Whole-cell proteome of Saccharomyces cerevisiae BY4741 grown on glucose (1 to 524 of 4195)

Haploid laboratory yeast (strain BY4741) was grown in synthetic complete medium with 2% glucose, a condition in which cells ferment sugar to ethanol and keep peroxisomes few and small. Whole cells were broken with glass beads in urea buffer and all proteins were digested and measured by label-free mass spectrometry after peptide fractionation.

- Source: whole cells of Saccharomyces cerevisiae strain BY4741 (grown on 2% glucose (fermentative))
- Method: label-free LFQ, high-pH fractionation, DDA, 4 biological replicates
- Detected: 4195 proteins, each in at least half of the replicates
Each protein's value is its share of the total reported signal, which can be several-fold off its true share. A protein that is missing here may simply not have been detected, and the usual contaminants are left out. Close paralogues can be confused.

rank	symbol	share (%)	found in
1	TDH3	1.3	4/4
2	PDC1	1.3	4/4
3	GPM1	1.1	4/4
4	TDH1	0.97	4/4
5	TEF1	0.94	4/4
6	PYK2	0.83	4/4
7	CDC19	0.83	4/4
8	PGK1	0.81	4/4
9	ENO2	0.69	4/4
10	SSA1	0.68	4/4
11	SOD1	0.66	4/4
12	ENO1	0.66	4/4
13	HSP26	0.6	4/4
14	PGI1	0.5	4/4
15	FBA1	0.48	4/4
16	TSA1	0.46	4/4
17	OYE2	0.45	4/4
18	YHR203C	0.44	4/4
19	TRX2	0.44	4/4
20	TPI1	0.44	4/4
21	RPL16A	0.43	4/4
22	RPL10	0.42	4/4
23	YDR418W	0.42	4/4
24	HTA1/HTA2	0.41	4/4
25	HSC82	0.39	4/4
26	MET6	0.39	4/4
27	POR1	0.39	4/4
28	CPR1	0.38	4/4
29	RPS22B/RPS22A	0.37	4/4
30	YGL135W	0.36	4/4
31	INO1	0.36	4/4
32	UGP1	0.36	4/4
33	GPD1	0.35	4/4
34	YDR025W	0.34	4/4
35	YML026C	0.34	4/4
36	SSB1	0.34	4/4
37	TIF1	0.34	4/4
38	YPR132W	0.34	4/4
39	ACT1	0.34	4/4
40	YBL087C	0.33	4/4
41	SAM2	0.33	4/4
42	ADH1	0.33	4/4
43	ATP1	0.33	4/4
44	SSC1	0.31	4/4
45	AHP1	0.31	4/4
46	HSP60	0.3	4/4
47	RPS0B	0.3	4/4
48	YFR031C-A	0.3	4/4
49	RPL4B	0.3	4/4
50	PMA1	0.29	4/4
51	GLK1	0.29	4/4
52	HSP104	0.28	4/4
53	RPL8B	0.28	4/4
54	HYP2	0.28	4/4
55	MET17	0.28	4/4
56	RPL14B	0.28	4/4
57	RPP0	0.28	4/4
58	CYS3	0.27	4/4
59	SAH1	0.27	4/4
60	YEF3	0.26	4/4
61	EFT1	0.26	4/4
62	RPL17B	0.26	4/4
63	TPS1	0.26	4/4
64	SSA4	0.26	4/4
65	YGP1	0.26	4/4
66	TKL1	0.26	4/4
67	EFB1	0.25	4/4
68	FAA1	0.25	4/4
69	GND1	0.25	4/4
70	YIL069C	0.25	4/4
71	RPL24A	0.25	4/4
72	GRE3	0.25	4/4
73	SSA2	0.25	4/4
74	HTB2	0.25	4/4
75	RPL13A	0.24	4/4
76	HXK1	0.24	4/4
77	SSE1	0.24	4/4
78	RPS1A	0.24	4/4
79	HXK2	0.24	4/4
80	HSP31	0.24	4/4
81	RPL36B	0.23	4/4
82	RPL27A/RPL27B	0.23	4/4
83	HSP12	0.23	4/4
84	ATP2	0.23	4/4
85	BMH1	0.23	4/4
86	ALD3	0.23	4/4
87	ASC1	0.22	4/4
88	TMA19	0.22	4/4
89	YOL120C	0.22	4/4
90	YBR084C-A	0.22	4/4
91	YNL134C	0.22	4/4
92	ACB1	0.21	4/4
93	FAS1	0.21	4/4
94	RPL26B	0.21	4/4
95	PDI1	0.21	4/4
96	YBR181C	0.21	4/4
97	PSA1	0.21	4/4
98	GRX2	0.2	4/4
99	SPS100	0.2	4/4
100	KAR2	0.2	4/4
101	FPR1	0.2	4/4
102	NTF2	0.2	4/4
103	RPL9A	0.2	4/4
104	ADK1	0.2	4/4
105	YDL124W	0.2	4/4
106	RPL34B/RPL34A	0.2	4/4
107	HOM6	0.19	4/4
108	GPP2	0.19	4/4
109	RPL7A	0.19	4/4
110	LYS9	0.19	4/4
111	RNR4	0.19	4/4
112	RPS12	0.19	4/4
113	GDH1	0.19	4/4
114	MDH1	0.19	4/4
115	RPL3	0.19	4/4
116	RPL31A	0.19	4/4
117	CYS4	0.18	4/4
118	PST2	0.18	4/4
119	ALD6	0.18	4/4
120	RPS17A/RPS17B	0.18	4/4
121	IPP1	0.18	4/4
122	RPS13	0.18	4/4
123	RPL6A	0.18	4/4
124	COF1	0.18	4/4
125	ALD4	0.18	4/4
126	YNK1	0.18	4/4
127	RPS9B	0.18	4/4
128	SHM2	0.18	4/4
129	LYS20	0.18	4/4
130	YMR143W	0.18	4/4
131	ADO1	0.17	4/4
132	VMA1	0.17	4/4
133	RPL5	0.17	4/4
134	RPS21B	0.17	4/4
135	PGM2	0.17	4/4
136	VMA2	0.17	4/4
137	YBL072C	0.17	4/4
138	RPL16B	0.17	4/4
139	RPS21A	0.17	4/4
140	RPS26A	0.17	4/4
141	RPS1B	0.17	4/4
142	CDC48	0.17	4/4
143	ADH4	0.16	4/4
144	ZEO1	0.16	4/4
145	RPS5	0.16	4/4
146	GUS1	0.16	4/4
147	RPS15	0.16	4/4
148	STM1	0.16	4/4
149	CIT1	0.16	4/4
150	RPP2A	0.16	4/4
151	GSP2	0.16	4/4
152	RPL15A	0.16	4/4
153	PEP4	0.16	4/4
154	SAR1	0.16	4/4
155	CIS3	0.15	4/4
156	RPS3	0.15	4/4
157	RPS7A	0.15	4/4
158	ARO8	0.15	4/4
159	HSP82	0.15	4/4
160	RPL28	0.15	4/4
161	RPS27A/RPS27B	0.15	4/4
162	OLA1	0.15	4/4
163	UBA1	0.15	4/4
164	ERG20	0.15	4/4
165	RPS2	0.15	4/4
166	ERG10	0.15	4/4
167	YNL208W	0.15	4/4
168	HHF1	0.15	4/4
169	PIL1	0.15	4/4
170	RPS28A	0.15	4/4
171	ACO1	0.15	4/4
172	MET7	0.14	4/4
173	RPL32	0.14	4/4
174	GUK1	0.14	4/4
175	YJR096W	0.14	4/4
176	RPL6B	0.14	4/4
177	QCR2	0.14	4/4
178	SCP160	0.14	4/4
179	YPR127W	0.14	4/4
180	FAS2	0.14	4/4
181	RPL25	0.14	4/4
182	YPL225W	0.14	4/4
183	PNC1	0.14	4/4
184	MMF1	0.14	4/4
185	TAL1	0.14	4/4
186	YMR226C	0.14	4/4
187	RPS7B	0.14	4/4
188	RPL11A/RPL11B	0.14	4/4
189	LSP1	0.14	4/4
190	RPL33B	0.14	4/4
191	PRB1	0.14	4/4
192	APE1	0.13	4/4
193	YOR182C	0.13	4/4
194	RPL20B/RPL20A	0.13	4/4
195	FAR11	0.13	4/4
196	RPL21B	0.13	4/4
197	VMA4	0.13	4/4
198	ILV5	0.13	4/4
199	HSP10	0.13	4/4
200	LSC1	0.13	4/4
201	YPR043W	0.13	4/4
202	RPS20	0.13	4/4
203	SGT2	0.13	4/4
204	TDH2	0.13	4/4
205	ACC1	0.13	4/4
206	GPH1	0.13	4/4
207	YMR315W	0.13	4/4
208	ZPS1	0.13	4/4
209	GRS1	0.12	4/4
210	BNA3	0.12	4/4
211	CPR6	0.12	4/4
212	ASN2	0.12	4/4
213	YNL015W	0.12	4/4
214	LYS12	0.12	4/4
215	PDX3	0.12	4/4
216	TFS1	0.12	4/4
217	THS1	0.12	4/4
218	PRX1	0.12	4/4
219	YHB1	0.12	4/4
220	TEF4	0.12	4/4
221	DUG1	0.11	4/4
222	GRE2	0.11	4/4
223	KGD2	0.11	4/4
224	CTT1	0.11	4/4
225	PFY1	0.11	4/4
226	YDL191W	0.11	4/4
227	RPS19B/RPS19A	0.11	4/4
228	DCS1	0.11	4/4
229	CAM1	0.11	4/4
230	PFK1	0.11	4/4
231	MCM3	0.11	4/4
232	DAK1	0.11	4/4
233	IDH2	0.11	4/4
234	YNR034W-A	0.1	4/4
235	ARA1	0.1	4/4
236	PET9	0.1	4/4
237	RPS31/UBI4	0.1	4/4
238	YRA1	0.1	4/4
239	YMR090W	0.1	4/4
240	GND2	0.1	4/4
241	RPL33A	0.1	4/4
242	SBA1	0.1	4/4
243	MBF1	0.1	4/4
244	IDP1	0.099	4/4
245	BAT1	0.099	4/4
246	SES1	0.099	4/4
247	HOM2	0.099	4/4
248	DDR48	0.099	4/4
249	RTN1	0.099	4/4
250	EGD2	0.099	4/4
251	ARC1	0.099	4/4
252	ILV3	0.098	4/4
253	RTC3	0.097	4/4
254	RPL38	0.097	4/4
255	RPL17A	0.097	4/4
256	DPS1	0.096	4/4
257	URA1	0.096	4/4
258	ABP1	0.096	4/4
259	SIS1	0.095	4/4
260	LAT1	0.095	4/4
261	SOD2	0.094	4/4
262	GDI1	0.094	4/4
263	TSL1	0.093	4/4
264	ADH6	0.093	4/4
265	THR4	0.093	4/4
266	PMI40	0.092	4/4
267	PAB1	0.092	4/4
268	PAA1	0.092	4/4
269	NQM1	0.091	4/4
270	TRR1	0.091	4/4
271	MIR1	0.091	4/4
272	RPL8A	0.09	4/4
273	RPS29A	0.09	4/4
274	TKL2	0.09	4/4
275	SSB2	0.089	4/4
276	CAR2	0.088	4/4
277	SER33	0.088	4/4
278	RPS14B	0.088	4/4
279	YPT1	0.088	4/4
280	HMF1	0.088	4/4
281	ARP2	0.087	4/4
282	CHC1	0.087	4/4
283	DED81	0.086	4/4
284	SSE2	0.085	4/4
285	GRE1	0.085	4/4
286	STI1	0.085	4/4
287	ARF1	0.084	4/4
288	KRS1	0.084	4/4
289	RPP2B	0.084	4/4
290	RPP1B	0.084	4/4
291	RPP1A	0.084	4/4
292	TPS2	0.083	4/4
293	GVP36	0.082	4/4
294	AAT2	0.082	4/4
295	HOM3	0.082	4/4
296	CDS1	0.081	4/4
297	ZWF1	0.08	4/4
298	ATP16	0.08	4/4
299	WTM1	0.08	4/4
300	RPL30	0.079	4/4
301	PRE5	0.079	4/4
302	MET3	0.079	4/4
303	NHP6A	0.079	4/4
304	BMH2	0.079	4/4
305	MCR1	0.079	4/4
306	CDC60	0.078	4/4
307	SSZ1	0.078	4/4
308	SNU13	0.078	4/4
309	VAS1	0.077	4/4
310	RPL4A	0.077	4/4
311	GLN1	0.077	4/4
312	RNR2	0.077	4/4
313	SAC6	0.076	4/4
314	SMT3	0.076	4/4
315	SEC53	0.076	4/4
316	RDL1	0.076	4/4
317	GCY1	0.076	4/4
318	PDB1	0.075	4/4
319	GDB1	0.075	4/4
320	UGA1	0.075	4/4
321	SHM1	0.075	4/4
322	CPR3	0.074	4/4
323	TYS1	0.074	4/4
324	QCR7	0.074	4/4
325	WRS1	0.073	4/4
326	SAM1	0.073	4/4
327	KGD1	0.073	4/4
328	ERG6	0.073	4/4
329	COX2	0.072	4/4
330	APE3	0.072	4/4
331	GAD1	0.072	4/4
332	SFB2	0.071	4/4
333	UGA2	0.071	4/4
334	ADE3	0.071	4/4
335	RPL21A	0.071	4/4
336	COR1	0.071	4/4
337	SEC27	0.07	4/4
338	HIS1	0.07	4/4
339	SPE3	0.07	4/4
340	SDH1	0.069	4/4
341	CPR5	0.069	4/4
342	GCV1	0.069	4/4
343	NOP1	0.069	4/4
344	ETR1	0.069	4/4
345	YSA1	0.069	4/4
346	GUA1	0.069	4/4
347	PUP2	0.069	4/4
348	GLC3	0.068	4/4
349	ARO1	0.068	4/4
350	ARG1	0.068	4/4
351	PFK2	0.067	4/4
352	ECM33	0.067	4/4
353	NOP56	0.067	4/4
354	LEU1	0.067	4/4
355	AIP1	0.067	4/4
356	URA2	0.066	4/4
357	SER1	0.066	4/4
358	GPP1	0.066	4/4
359	RPS10A	0.066	4/4
360	ATP7	0.066	4/4
361	VPS1	0.066	4/4
362	INH1	0.065	4/4
363	ATP4	0.065	4/4
364	BFR1	0.065	4/4
365	RIB4	0.065	4/4
366	ILV2	0.065	4/4
367	RPS25B/RPS25A	0.064	4/4
368	AMS1	0.064	4/4
369	TY1B-LR2	0.064	4/4
370	SEC23	0.063	4/4
371	OYE3	0.063	4/4
372	AAC1	0.063	4/4
373	ERG13	0.062	4/4
374	PRE7	0.062	4/4
375	YPR1	0.062	4/4
376	ILS1	0.062	4/4
377	GET3	0.062	4/4
378	FRS1	0.062	4/4
379	BGL2	0.062	4/4
380	LEU4	0.062	4/4
381	IMD3	0.062	4/4
382	COQ6	0.061	4/4
383	YMR31	0.061	4/4
384	SOL4	0.061	4/4
385	GLN4	0.061	4/4
386	BCY1	0.061	4/4
387	DPM1	0.061	4/4
388	ADE13	0.061	4/4
389	ADE17	0.061	4/4
390	GSY2	0.061	4/4
391	ASN1	0.061	4/4
392	GOR1	0.06	4/4
393	ARO4	0.06	4/4
394	AST1	0.06	4/4
395	ACH1	0.06	4/4
396	ADE6	0.06	4/4
397	EXG1	0.06	4/4
398	YDJ1	0.06	4/4
399	PUP3	0.059	4/4
400	ATP3	0.059	4/4
401	HBT1	0.059	4/4
402	HEF3	0.059	4/4
403	PYC2	0.059	4/4
404	CCP1	0.058	4/4
405	GPI8	0.058	4/4
406	MNP1	0.058	4/4
407	LAP3	0.058	4/4
408	APA1	0.058	4/4
409	ATP17	0.057	4/4
410	IDH1	0.057	4/4
411	PRE9	0.057	4/4
412	DED1	0.057	4/4
413	ARO2	0.056	4/4
414	BNA1	0.056	4/4
415	PRE2	0.056	4/4
416	YJL055W	0.056	4/4
417	RVB1	0.056	4/4
418	TUF1	0.056	4/4
419	ATP5	0.056	4/4
420	YML131W	0.056	4/4
421	COP1	0.055	4/4
422	GLO1	0.055	4/4
423	HSP42	0.055	4/4
424	ADE16	0.055	4/4
425	DLD3	0.055	4/4
426	SEC14	0.055	4/4
427	SUP35	0.055	4/4
428	ILV6	0.055	4/4
429	PDA1	0.055	4/4
430	TRP5	0.055	4/4
431	ECM32	0.054	4/4
432	ADH3	0.054	4/4
433	PDC6	0.054	4/4
434	HYR1	0.054	4/4
435	NPL3	0.054	4/4
436	SUB2	0.054	4/4
437	NNR2	0.054	4/4
438	ATP15	0.053	4/4
439	ADE12	0.053	4/4
440	OM45	0.053	4/4
441	GRX1	0.053	4/4
442	MDH3	0.053	4/4
443	YRO2	0.053	4/4
444	FRS2	0.052	4/4
445	SCL1	0.052	4/4
446	MET5	0.052	4/4
447	FPR3	0.052	4/4
448	MLC1	0.052	4/4
449	CCT5	0.052	4/4
450	RIB3	0.051	4/4
451	YIP3	0.051	4/4
452	NOP58	0.051	4/4
453	GDH3	0.051	4/4
454	YMR196W	0.05	4/4
455	ALA1	0.05	4/4
456	FUM1	0.05	4/4
457	SRV2	0.05	4/4
458	ADE57	0.05	4/4
459	PUT2	0.05	4/4
460	DCS2	0.05	4/4
461	NDE1	0.05	4/4
462	RPN2	0.05	4/4
463	SUI3	0.05	4/4
464	YLR257W	0.05	4/4
465	GLC7	0.049	4/4
466	ADE2	0.049	4/4
467	TCB3	0.049	4/4
468	ZUO1	0.049	4/4
469	HIS4	0.049	4/4
470	GCD11	0.048	4/4
471	HRI1	0.048	4/4
472	MRP8	0.048	4/4
473	LSB3	0.048	4/4
474	PHO5	0.048	4/4
475	YLR179C	0.048	4/4
476	GSF2	0.048	4/4
477	FRD1	0.047	4/4
478	KHA1	0.047	3/4
479	YGR021W	0.047	4/4
480	YDR341C	0.046	4/4
481	PHB2	0.046	4/4
482	TUB2	0.046	4/4
483	TIF3	0.046	4/4
484	HEM2	0.046	4/4
485	AIM9	0.046	4/4
486	LSM6	0.046	4/4
487	ARC15	0.046	4/4
488	NDI1	0.046	4/4
489	VMA5	0.045	4/4
490	SUI1	0.045	4/4
491	HSP78	0.045	4/4
492	APE4	0.045	4/4
493	HTZ1	0.045	4/4
494	TMA17	0.045	4/4
495	RPN1	0.045	4/4
496	ARB1	0.045	4/4
497	CPA2	0.045	4/4
498	PYP1	0.045	4/4
499	AGX1	0.045	4/4
500	YHR020W	0.045	4/4
501	TRP2	0.045	4/4
502	CCT2	0.044	4/4
503	YPT7	0.044	4/4
504	RIM1	0.044	4/4
505	EMI2	0.044	4/4
506	ECM14	0.044	4/4
507	BNA5	0.044	4/4
508	YCP4	0.044	4/4
509	SBP1	0.044	4/4
510	YOR131C	0.044	4/4
511	MET10	0.044	4/4
512	THR1	0.044	4/4
513	NCE102	0.044	4/4
514	NTH1	0.044	4/4
515	APE2	0.044	4/4
516	VAC8	0.043	4/4
517	VMA10	0.043	4/4
518	ERR3	0.043	4/4
519	RPN8	0.043	4/4
520	ADE1	0.043	4/4
521	VTC1	0.042	4/4
522	PRE3	0.042	4/4
523	EHT1	0.042	4/4
524	EGD1	0.042	4/4

Glycolytic and fermentative enzymes dominate the top of the list, including glyceraldehyde-3-phosphate dehydrogenases TDH3 and TDH1, pyruvate decarboxylase PDC1, phosphoglycerate mutase GPM1, pyruvate kinases, phosphoglycerate kinase and enolases, as expected for cells fermenting glucose. Translation elongation factor 1-alpha, ribosomal proteins, Hsp70 and Hsp90 chaperones and antioxidant proteins such as SOD1 and TSA1 also rank high. Values are each protein's share of the total measured protein signal, not absolute amounts.